## Xenopus laevis LOC397919, Nucleolin

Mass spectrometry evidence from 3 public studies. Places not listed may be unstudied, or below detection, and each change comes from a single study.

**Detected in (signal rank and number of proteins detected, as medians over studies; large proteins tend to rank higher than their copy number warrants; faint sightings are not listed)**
- oocytes — #1200 of 5100 (1 study)

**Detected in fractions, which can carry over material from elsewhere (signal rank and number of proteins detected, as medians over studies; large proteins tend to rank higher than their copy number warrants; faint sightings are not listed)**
- egg extract, chromatin — #15 of 1100 (2 studies, 5 to 25)

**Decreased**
- sperm chromatin re-isolated from Xenopus laevis egg extract | UV-C irradiated DNA vs untreated DNA | 2-fold (n=4)